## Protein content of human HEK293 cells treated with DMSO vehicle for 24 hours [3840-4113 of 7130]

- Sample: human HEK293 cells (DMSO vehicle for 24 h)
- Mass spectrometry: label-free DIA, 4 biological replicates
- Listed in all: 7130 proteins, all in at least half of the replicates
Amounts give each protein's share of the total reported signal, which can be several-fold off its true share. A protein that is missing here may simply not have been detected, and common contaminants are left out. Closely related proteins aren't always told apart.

3840. TIPIN (TIMELESS-interacting protein) [Q9BVW5]: 33 ppm
3841. COG4 (Conserved oligomeric Golgi complex subunit 4) [Q9H9E3]: 33 ppm
3842. RBM41 (RNA-binding protein 41) [Q96IZ5]: 33 ppm
3843. UBQLN4 (Ubiquilin-4) [Q9NRR5]: 33 ppm
3844. CHM (Rab proteins geranylgeranyltransferase component A 1) [P24386]: 33 ppm
3845. TNKS1BP1 (182 kDa tankyrase-1-binding protein) [Q9C0C2]: 33 ppm
3846. GPATCH8 (G patch domain-containing protein 8) [Q9UKJ3]: 33 ppm
3847. XPO6 (Exportin-6) [Q96QU8]: 33 ppm
3848. LUZP1 (Leucine zipper protein 1) [Q86V48]: 33 ppm
3849. CEP250 (Centrosome-associated protein CEP250) [Q9BV73]: 33 ppm
3850. EBNA1BP2 (Probable rRNA-processing protein EBP2) [Q99848]: 33 ppm
3851. FAM210A (Protein FAM210A) [Q96ND0]: 33 ppm
3852. MARS2 (Methionine--tRNA ligase, mitochondrial) [Q96GW9]: 33 ppm
3853. PRKAA2 (5'-AMP-activated protein kinase catalytic subunit alpha-2) [P54646]: 33 ppm
3854. CHEK2 (Serine/threonine-protein kinase Chk2) [O96017]: 33 ppm
3855. NAGLU (Alpha-N-acetylglucosaminidase) [P54802]: 33 ppm
3856. NDUFA5 (NADH dehydrogenase [ubiquinone] 1 alpha subcomplex subunit 5) [Q16718]: 33 ppm
3857. FGD1 (FYVE, RhoGEF and PH domain-containing protein 1) [P98174]: 33 ppm
3858. LRCH3 (DISP complex protein LRCH3) [Q96II8]: 33 ppm
3859. MYCBP2 (E3 ubiquitin-protein ligase MYCBP2) [O75592]: 33 ppm
3860. STK38L (Serine/threonine-protein kinase 38-like) [Q9Y2H1]: 33 ppm
3861. CCDC50 (Coiled-coil domain-containing protein 50) [Q8IVM0]: 33 ppm
3862. RBIS (Ribosomal biogenesis factor) [Q8N0T1]: 33 ppm
3863. TGFBRAP1 (Transforming growth factor-beta receptor-associated protein 1) [Q8WUH2]: 33 ppm
3864. CACUL1 (CDK2-associated and cullin domain-containing protein 1) [Q86Y37]: 32 ppm
3865. TLE1 (Transducin-like enhancer protein 1) [Q04724]: 32 ppm
3866. RBM34 (RNA-binding protein 34) [P42696]: 32 ppm
3867. MED20 (Mediator of RNA polymerase II transcription subunit 20) [Q9H944]: 32 ppm
3868. SAMD4B (Protein Smaug homolog 2) [Q5PRF9]: 32 ppm
3869. NOM1 (Nucleolar MIF4G domain-containing protein 1) [Q5C9Z4]: 32 ppm
3870. POLR1F (DNA-directed RNA polymerase I subunit RPA43) [Q3B726]: 32 ppm
3871. JPH1 (Junctophilin-1) [Q9HDC5]: 32 ppm
3872. MTMR3 (Phosphatidylinositol-3,5-bisphosphate 3-phosphatase MTMR3) [Q13615]: 32 ppm
3873. GNAI1 (Guanine nucleotide-binding protein G(i) subunit alpha-1) [P63096]: 32 ppm
3874. OSBPL11 (Oxysterol-binding protein-related protein 11) [Q9BXB4]: 32 ppm
3875. PFKFB2 (6-phosphofructo-2-kinase/fructose-2,6-bisphosphatase 2) [O60825]: 32 ppm
3876. HOOK3 (Protein Hook homolog 3) [Q86VS8]: 32 ppm
3877. SUZ12 (Polycomb protein SUZ12) [Q15022]: 32 ppm
3878. SLC25A19 (Mitochondrial thiamine pyrophosphate carrier) [Q9HC21]: 32 ppm
3879. NCOR1 (Nuclear receptor corepressor 1) [O75376]: 32 ppm
3880. EDRF1 (Erythroid differentiation-related factor 1) [Q3B7T1]: 32 ppm
3881. ATF7 (Cyclic AMP-dependent transcription factor ATF-7) [P17544]: 32 ppm
3882. RNF14 (E3 ubiquitin-protein ligase RNF14) [Q9UBS8]: 32 ppm
3883. GOLGA2 (Golgin subfamily A member 2) [Q08379]: 32 ppm
3884. ZNF281 (Zinc finger protein 281) [Q9Y2X9]: 32 ppm
3885. SREK1 (Splicing regulatory glutamine/lysine-rich protein 1) [Q8WXA9]: 32 ppm
3886. MRPL41 (Large ribosomal subunit protein mL41) [Q8IXM3]: 32 ppm
3887. C2orf49 (Ashwin) [Q9BVC5]: 32 ppm
3888. SAMD1 (Sterile alpha motif domain-containing protein 1) [Q6SPF0]: 32 ppm
3889. DHPS (Deoxyhypusine synthase) [P49366]: 32 ppm
3890. NTAN1 (Protein N-terminal asparagine amidohydrolase) [Q96AB6]: 32 ppm
3891. PLCB3 (1-phosphatidylinositol 4,5-bisphosphate phosphodiesterase beta-3) [Q01970]: 32 ppm
3892. P3H4 (Endoplasmic reticulum protein SC65) [Q92791]: 32 ppm
3893. SIPA1 (Signal-induced proliferation-associated protein 1) [Q96FS4]: 32 ppm
3894. DNA2 (DNA replication ATP-dependent helicase/nuclease DNA2) [P51530]: 32 ppm
3895. MEAF6 (Chromatin modification-related protein MEAF6) [Q9HAF1]: 32 ppm
3896. CRLF3 (Cytokine receptor-like factor 3) [Q8IUI8]: 32 ppm
3897. ATXN3L/ATXN3 (Ataxin-3-like protein) [Q9H3M9]: 32 ppm
3898. VPS28 (Vacuolar protein sorting-associated protein 28 homolog) [Q9UK41]: 32 ppm
3899. POMK (Protein O-mannose kinase) [Q9H5K3]: 32 ppm
3900. MAP1A (Microtubule-associated protein 1A) [P78559]: 32 ppm
3901. AKAP13 (A-kinase anchor protein 13) [Q12802]: 32 ppm
3902. TMED3 (Transmembrane emp24 domain-containing protein 3) [Q9Y3Q3]: 32 ppm
3903. TYW1/TYW1B (S-adenosyl-L-methionine-dependent tRNA 4-demethylwyosine synthase TYW1) [Q9NV66]: 32 ppm
3904. DDA1 (DET1- and DDB1-associated protein 1) [Q9BW61]: 32 ppm
3905. GPR89B/GPR89A (Golgi pH regulator B) [P0CG08]: 32 ppm
3906. SEPTIN10 (Septin-10) [Q9P0V9]: 32 ppm
3907. NEMP1 (Nuclear envelope integral membrane protein 1) [O14524]: 32 ppm
3908. SCFD2 (Sec1 family domain-containing protein 2) [Q8WU76]: 32 ppm
3909. ATXN7L3B (Ataxin-7-like protein 3B) [Q96GX2]: 32 ppm
3910. CKS2 (Cyclin-dependent kinases regulatory subunit 2) [P33552]: 32 ppm
3911. CETN3 (Centrin-3) [O15182]: 32 ppm
3912. EIF4ENIF1 (Eukaryotic translation initiation factor 4E transporter) [Q9NRA8]: 32 ppm
3913. UTY/KDM6A (Histone demethylase UTY) [O14607]: 32 ppm
3914. GAK (Cyclin-G-associated kinase) [O14976]: 32 ppm
3915. EXOC6B (Exocyst complex component 6B) [Q9Y2D4]: 32 ppm
3916. DIP2B (Disco-interacting protein 2 homolog B) [Q9P265]: 32 ppm
3917. RNF7 (RING-box protein 2) [Q9UBF6]: 32 ppm
3918. PTRHD1 (Putative peptidyl-tRNA hydrolase PTRHD1) [Q6GMV3]: 32 ppm
3919. PPIG (Peptidyl-prolyl cis-trans isomerase G) [Q13427]: 32 ppm
3920. SMYD5 (Protein-lysine N-trimethyltransferase SMYD5) [Q6GMV2]: 32 ppm
3921. EML1 (Echinoderm microtubule-associated protein-like 1) [O00423]: 32 ppm
3922. TASOR (Protein TASOR) [Q9UK61]: 32 ppm
3923. MED14 (Mediator of RNA polymerase II transcription subunit 14) [O60244]: 32 ppm
3924. GK/GK3 (Glycerol kinase) [P32189]: 32 ppm
3925. SOS2/SOS1 (Son of sevenless homolog 2) [Q07890]: 32 ppm
3926. ZNHIT6 (Box C/D snoRNA protein 1) [Q9NWK9]: 32 ppm
3927. FBXO7 (F-box only protein 7) [Q9Y3I1]: 32 ppm
3928. BUB1B (Mitotic checkpoint serine/threonine-protein kinase BUB1 beta) [O60566]: 31 ppm
3929. HIGD1A (HIG1 domain family member 1A, mitochondrial) [Q9Y241]: 31 ppm
3930. TMEM192 (Transmembrane protein 192) [Q8IY95]: 31 ppm
3931. ZNF593 (Zinc finger protein 593) [O00488]: 31 ppm
3932. RAVER2 (Ribonucleoprotein PTB-binding 2) [Q9HCJ3]: 31 ppm
3933. PIGK (GPI-anchor transamidase) [Q92643]: 31 ppm
3934. AQR (RNA helicase aquarius) [O60306]: 31 ppm
3935. ARMC10 (Armadillo repeat-containing protein 10) [Q8N2F6]: 31 ppm
3936. NEK7 (Serine/threonine-protein kinase Nek7) [Q8TDX7]: 31 ppm
3937. COQ7 (NADPH-dependent 3-demethoxyubiquinone 3-hydroxylase, mitochondrial) [Q99807]: 31 ppm
3938. UFSP2 (Ufm1-specific protease 2) [Q9NUQ7]: 31 ppm
3939. TUBB4A (Tubulin beta-4A chain) [P04350]: 31 ppm
3940. NCS1 (Neuronal calcium sensor 1) [P62166]: 31 ppm
3941. ASCC3 (Activating signal cointegrator 1 complex subunit 3) [Q8N3C0]: 31 ppm
3942. METTL14 (N(6)-adenosine-methyltransferase non-catalytic subunit METTL14) [Q9HCE5]: 31 ppm
3943. FHL2 (Four and a half LIM domains protein 2) [Q14192]: 31 ppm
3944. XPR1 (Solute carrier family 53 member 1) [Q9UBH6]: 31 ppm
3945. ERCC4 (DNA repair endonuclease XPF) [Q92889]: 31 ppm
3946. RABGAP1L (Rab GTPase-activating protein 1-like) [Q5R372]: 31 ppm
3947. PCID2 (PCI domain-containing protein 2) [Q5JVF3]: 31 ppm
3948. TNFAIP1/KCTD13/KCTD10 (BTB/POZ domain-containing adapter for CUL3-mediated RhoA degradation protein 2) [Q13829]: 31 ppm
3949. FASTKD5 (FAST kinase domain-containing protein 5, mitochondrial) [Q7L8L6]: 31 ppm
3950. DCP1B (mRNA-decapping enzyme 1B) [Q8IZD4]: 31 ppm
3951. RNF5 (E3 ubiquitin-protein ligase RNF5) [Q99942]: 31 ppm
3952. SRBD1 (S1 RNA-binding domain-containing protein 1) [Q8N5C6]: 31 ppm
3953. MOB3A/MOB3B (MOB kinase activator 3A) [Q96BX8]: 31 ppm
3954. UBE2J1 (Ubiquitin-conjugating enzyme E2 J1) [Q9Y385]: 31 ppm
3955. MAPKAPK3 (MAP kinase-activated protein kinase 3) [Q16644]: 31 ppm
3956. CASP7 (Caspase-7) [P55210]: 31 ppm
3957. KIF23 (Kinesin-like protein KIF23) [Q02241]: 31 ppm
3958. GALE (UDP-glucose 4-epimerase) [Q14376]: 31 ppm
3959. TMF1 (TATA element modulatory factor) [P82094]: 31 ppm
3960. DAGLB (Diacylglycerol lipase-beta) [Q8NCG7]: 31 ppm
3961. COG6 (Conserved oligomeric Golgi complex subunit 6) [Q9Y2V7]: 31 ppm
3962. SLC33A1 (Acetyl-coenzyme A transporter 1) [O00400]: 31 ppm
3963. MRPS30 (Large ribosomal subunit protein mL65) [Q9NP92]: 31 ppm
3964. MICAL3 ([F-actin]-monooxygenase MICAL3) [Q7RTP6]: 31 ppm
3965. ARL6IP6 (ADP-ribosylation factor-like protein 6-interacting protein 6) [Q8N6S5]: 31 ppm
3966. AKAP9 (A-kinase anchor protein 9) [Q99996]: 31 ppm
3967. NAA20 (N-alpha-acetyltransferase 20) [P61599]: 31 ppm
3968. BRAP (BRCA1-associated protein) [Q7Z569]: 31 ppm
3969. GTF2E1 (General transcription factor IIE subunit 1) [P29083]: 31 ppm
3970. SLC39A7 (Zinc transporter SLC39A7) [Q92504]: 31 ppm
3971. AKAP8L (A-kinase anchor protein 8-like) [Q9ULX6]: 31 ppm
3972. RAB39B (Ras-related protein Rab-39B) [Q96DA2]: 31 ppm
3973. RAB11FIP5 (Rab11 family-interacting protein 5) [Q9BXF6]: 31 ppm
3974. SDR39U1 (Epimerase family protein SDR39U1) [Q9NRG7]: 31 ppm
3975. TXNRD2 (Thioredoxin reductase 2, mitochondrial) [Q9NNW7]: 31 ppm
3976. STXBP4 (Syntaxin-binding protein 4) [Q6ZWJ1]: 31 ppm
3977. MMADHC (Cobalamin trafficking protein CblD) [Q9H3L0]: 31 ppm
3978. SLC9A6 (Sodium/hydrogen exchanger 6) [Q92581]: 31 ppm
3979. RB1 (Retinoblastoma-associated protein) [P06400]: 31 ppm
3980. YTHDF1 (YTH domain-containing family protein 1) [Q9BYJ9]: 31 ppm
3981. AACS (Acetoacetyl-CoA synthetase) [Q86V21]: 31 ppm
3982. ACADVL (Very long-chain specific acyl-CoA dehydrogenase, mitochondrial) [P49748]: 31 ppm
3983. LRRC8A (Volume-regulated anion channel subunit LRRC8A) [Q8IWT6]: 31 ppm
3984. CDC25C (M-phase inducer phosphatase 3) [P30307]: 31 ppm
3985. ACSS1 (Acetyl-coenzyme A synthetase 2-like, mitochondrial) [Q9NUB1]: 30 ppm
3986. TBC1D10B (TBC1 domain family member 10B) [Q4KMP7]: 30 ppm
3987. MED1 (Mediator of RNA polymerase II transcription subunit 1) [Q15648]: 30 ppm
3988. CLTCL1 (Clathrin heavy chain 2) [P53675]: 30 ppm
3989. PACSIN3 (Protein kinase C and casein kinase substrate in neurons protein 3) [Q9UKS6]: 30 ppm
3990. CCDC59 (Thyroid transcription factor 1-associated protein 26) [Q9P031]: 30 ppm
3991. NME4 (Nucleoside diphosphate kinase, mitochondrial) [O00746]: 30 ppm
3992. NFRKB (Nuclear factor related to kappa-B-binding protein) [Q6P4R8]: 30 ppm
3993. ZNF330 (Zinc finger protein 330) [Q9Y3S2]: 30 ppm
3994. Mgu (Uroporphyrinogen-III synthase) [P10746]: 30 ppm
3995. NPC1 (NPC intracellular cholesterol transporter 1) [O15118]: 30 ppm
3996. TTI2 (TELO2-interacting protein 2) [Q6NXR4]: 30 ppm
3997. EXOC7 (Exocyst complex component 7) [Q9UPT5]: 30 ppm
3998. GTPBP6 (Putative GTP-binding protein 6) [O43824]: 30 ppm
3999. CD46 (Membrane cofactor protein) [P15529]: 30 ppm
4000. OTUD5 (OTU domain-containing protein 5) [Q96G74]: 30 ppm
4001. PBXIP1 (Pre-B-cell leukemia transcription factor-interacting protein 1) [Q96AQ6]: 30 ppm
4002. DIAPH2 (Protein diaphanous homolog 2) [O60879]: 30 ppm
4003. THOC5 (THO complex subunit 5) [Q13769]: 30 ppm
4004. PHIP (PH-interacting protein) [Q8WWQ0]: 30 ppm
4005. CCDC85C (Coiled-coil domain-containing protein 85C) [A6NKD9]: 30 ppm
4006. GIT1 (ARF GTPase-activating protein GIT1) [Q9Y2X7]: 30 ppm
4007. PEA15 (Astrocytic phosphoprotein PEA-15) [Q15121]: 30 ppm
4008. WRAP53 (Telomerase Cajal body protein 1) [Q9BUR4]: 30 ppm
4009. PAPSS2 (Bifunctional 3'-phosphoadenosine 5'-phosphosulfate synthase 2) [O95340]: 30 ppm
4010. RNGTT (mRNA-capping enzyme) [O60942]: 30 ppm
4011. KNTC1 (Kinetochore-associated protein 1) [P50748]: 30 ppm
4012. LONP2 (Lon protease homolog 2, peroxisomal) [Q86WA8]: 30 ppm
4013. RBFA (Putative ribosome-binding factor A, mitochondrial) [Q8N0V3]: 30 ppm
4014. ERBIN (Erbin) [Q96RT1]: 30 ppm
4015. ARHGAP19 (Rho GTPase-activating protein 19) [Q14CB8]: 30 ppm
4016. TFB2M (Dimethyladenosine transferase 2, mitochondrial) [Q9H5Q4]: 30 ppm
4017. CRNKL1 (Crooked neck-like protein 1) [Q9BZJ0]: 30 ppm
4018. ARRB1 (Beta-arrestin-1) [P49407]: 30 ppm
4019. RBP1 (Retinol-binding protein 1) [P09455]: 30 ppm
4020. MAD2L2 (Mitotic spindle assembly checkpoint protein MAD2B) [Q9UI95]: 30 ppm
4021. OSBPL9 (Oxysterol-binding protein-related protein 9) [Q96SU4]: 30 ppm
4022. TSPAN13 (Tetraspanin-13) [O95857]: 30 ppm
4023. TRNT1 (CCA tRNA nucleotidyltransferase 1, mitochondrial) [Q96Q11]: 30 ppm
4024. GOSR2 (Golgi SNAP receptor complex member 2) [O14653]: 30 ppm
4025. PARD6B (Partitioning defective 6 homolog beta) [Q9BYG5]: 30 ppm
4026. APOOL (MICOS complex subunit MIC27) [Q6UXV4]: 30 ppm
4027. CD99 (CD99 antigen) [P14209]: 30 ppm
4028. ATG16L1 (Autophagy-related protein 16-1) [Q676U5]: 30 ppm
4029. TRIM26 (Tripartite motif-containing protein 26) [Q12899]: 30 ppm
4030. ZYG11B (Protein zyg-11 homolog B) [Q9C0D3]: 30 ppm
4031. MOCS2 (Molybdopterin synthase catalytic subunit) [O96007]: 30 ppm
4032. PTCD1 (Pentatricopeptide repeat-containing protein 1, mitochondrial) [O75127]: 30 ppm
4033. FLNC (Filamin-C) [Q14315]: 30 ppm
4034. AGPAT1 (1-acyl-sn-glycerol-3-phosphate acyltransferase alpha) [Q99943]: 30 ppm
4035. MED16 (Mediator of RNA polymerase II transcription subunit 16) [Q9Y2X0]: 30 ppm
4036. UBE2C (Ubiquitin-conjugating enzyme E2 C) [O00762]: 30 ppm
4037. GFER (FAD-linked sulfhydryl oxidase ALR) [P55789]: 30 ppm
4038. RBPJL/RBPJ (Recombining binding protein suppressor of hairless-like protein) [Q9UBG7]: 30 ppm
4039. ASS1 (Argininosuccinate synthase) [P00966]: 30 ppm
4040. PDPK1 (3-phosphoinositide-dependent protein kinase 1) [O15530]: 30 ppm
4041. VTI1B (Vesicle transport through interaction with t-SNAREs homolog 1B) [Q9UEU0]: 30 ppm
4042. NPTN (Neuroplastin) [Q9Y639]: 30 ppm
4043. POLR3G (DNA-directed RNA polymerase III subunit RPC7) [O15318]: 30 ppm
4044. PCCB (Propionyl-CoA carboxylase beta chain, mitochondrial) [P05166]: 30 ppm
4045. CNPY3 (Protein canopy homolog 3) [Q9BT09]: 30 ppm
4046. SLC25A12 (Electrogenic aspartate/glutamate antiporter SLC25A12, mitochondrial) [O75746]: 30 ppm
4047. CRMP1 (Dihydropyrimidinase-related protein 1) [Q14194]: 30 ppm
4048. TSR3 (18S rRNA aminocarboxypropyltransferase) [Q9UJK0]: 30 ppm
4049. ADA (Adenosine deaminase) [P00813]: 30 ppm
4050. CCDC18 (Coiled-coil domain-containing protein 18) [Q5T9S5]: 30 ppm
4051. BAG5 (BAG family molecular chaperone regulator 5) [Q9UL15]: 30 ppm
4052. AKT3 (RAC-gamma serine/threonine-protein kinase) [Q9Y243]: 30 ppm
4053. SYNRG (Synergin gamma) [Q9UMZ2]: 30 ppm
4054. RHOT1 (Mitochondrial Rho GTPase 1) [Q8IXI2]: 30 ppm
4055. ANAPC2 (Anaphase-promoting complex subunit 2) [Q9UJX6]: 30 ppm
4056. TXNL4A (Thioredoxin-like protein 4A) [P83876]: 30 ppm
4057. ACTR8 (Actin-related protein 8) [Q9H981]: 30 ppm
4058. PBX2 (Pre-B-cell leukemia transcription factor 2) [P40425]: 29 ppm
4059. RAB6B (Ras-related protein Rab-6B) [Q9NRW1]: 29 ppm
4060. TMEM256 (Transmembrane protein 256) [Q8N2U0]: 29 ppm
4061. CERT1 (Ceramide transfer protein) [Q9Y5P4]: 29 ppm
4062. ENO2 (Gamma-enolase) [P09104]: 29 ppm
4063. APOBEC3C (DNA dC->dU-editing enzyme APOBEC-3C) [Q9NRW3]: 29 ppm
4064. ERLIN1 (Erlin-1) [O75477]: 29 ppm
4065. TBK1 (Serine/threonine-protein kinase TBK1) [Q9UHD2]: 29 ppm
4066. VCPIP1 (Deubiquitinating protein VCPIP1) [Q96JH7]: 29 ppm
4067. SMC5 (Structural maintenance of chromosomes protein 5) [Q8IY18]: 29 ppm
4068. AP1S2 (AP-1 complex subunit sigma-2) [P56377]: 29 ppm
4069. TRAPPC6B (Trafficking protein particle complex subunit 6B) [Q86SZ2]: 29 ppm
4070. MIEF1 (Mitochondrial dynamics protein MIEF1) [Q9NQG6]: 29 ppm
4071. RDH10 (Retinol dehydrogenase 10) [Q8IZV5]: 29 ppm
4072. DHRS11 (Dehydrogenase/reductase SDR family member 11) [Q6UWP2]: 29 ppm
4073. RTN4IP1 (NAD(P)H oxidoreductase RTN4IP1, mitochondrial) [Q8WWV3]: 29 ppm
4074. POLR2D (DNA-directed RNA polymerase II subunit RPB4) [O15514]: 29 ppm
4075. TMT1A (Thiol S-methyltransferase TMT1A) [Q9H8H3]: 29 ppm
4076. WDR7 (WD repeat-containing protein 7) [Q9Y4E6]: 29 ppm
4077. WDR75 (WD repeat-containing protein 75) [Q8IWA0]: 29 ppm
4078. UBAC2 (Ubiquitin-associated domain-containing protein 2) [Q8NBM4]: 29 ppm
4079. ZNF579 (Zinc finger protein 579) [Q8NAF0]: 29 ppm
4080. DCAF13 (DDB1- and CUL4-associated factor 13) [Q9NV06]: 29 ppm
4081. LRWD1 (Leucine-rich repeat and WD repeat-containing protein 1) [Q9UFC0]: 29 ppm
4082. CDK5RAP1 (Mitochondrial tRNA methylthiotransferase CDK5RAP1) [Q96SZ6]: 29 ppm
4083. CYFIP2 (Cytoplasmic FMR1-interacting protein 2) [Q96F07]: 29 ppm
4084. NOP16 (Nucleolar protein 16) [Q9Y3C1]: 29 ppm
4085. FLVCR1 (Choline/ethanolamine transporter FLVCR1) [Q9Y5Y0]: 29 ppm
4086. PTGR3 (Prostaglandin reductase 3) [Q8N4Q0]: 29 ppm
4087. TSEN15 (tRNA-splicing endonuclease subunit Sen15) [Q8WW01]: 29 ppm
4088. PTPN2 (Tyrosine-protein phosphatase non-receptor type 2) [P17706]: 29 ppm
4089. GALNT1/GALNT13 (Polypeptide N-acetylgalactosaminyltransferase 1) [Q10472]: 29 ppm
4090. PTBP2 (Polypyrimidine tract-binding protein 2) [Q9UKA9]: 29 ppm
4091. CD320 (CD320 antigen) [Q9NPF0]: 29 ppm
4092. ASPSCR1 (Tether containing UBX domain for GLUT4) [Q9BZE9]: 29 ppm
4093. TJP2 (Tight junction protein 2) [Q9UDY2]: 29 ppm
4094. CCNB2 (G2/mitotic-specific cyclin-B2) [O95067]: 29 ppm
4095. TPD52L1 (Tumor protein D53) [Q16890]: 29 ppm
4096. TSC22D2 (TSC22 domain family protein 2) [O75157]: 29 ppm
4097. CIAO2B (Cytosolic iron-sulfur assembly component 2B) [Q9Y3D0]: 29 ppm
4098. LLGL1 (Lethal(2) giant larvae protein homolog 1) [Q15334]: 29 ppm
4099. HIC2 (Hypermethylated in cancer 2 protein) [Q96JB3]: 29 ppm
4100. CENPB (Major centromere autoantigen B) [P07199]: 29 ppm
4101. CCNDBP1 (Cyclin-D1-binding protein 1) [O95273]: 29 ppm
4102. CBLL1 (E3 ubiquitin-protein ligase Hakai) [Q75N03]: 29 ppm
4103. RFX3/RFX1/RFX2 (Transcription factor RFX3) [P48380]: 29 ppm
4104. PBRM1 (Protein polybromo-1) [Q86U86]: 29 ppm
4105. FAM177A1 (Protein FAM177A1) [Q8N128]: 29 ppm
4106. PTPMT1 (Phosphatidylglycerophosphatase and protein-tyrosine phosphatase 1) [Q8WUK0]: 29 ppm
4107. NUF2 (Kinetochore protein Nuf2) [Q9BZD4]: 29 ppm
4108. CFAP36 (Cilia- and flagella-associated protein 36) [Q96G28]: 29 ppm
4109. MLLT1 (Protein ENL) [Q03111]: 29 ppm
4110. PAN3 (PAN2-PAN3 deadenylation complex subunit PAN3) [Q58A45]: 29 ppm
4111. LIMD1 (LIM domain-containing protein 1) [Q9UGP4]: 29 ppm
4112. SMARCC2 (SWI/SNF complex subunit SMARCC2) [Q8TAQ2]: 29 ppm
4113. MSMO1 (Methylsterol monooxygenase 1) [Q15800]: 29 ppm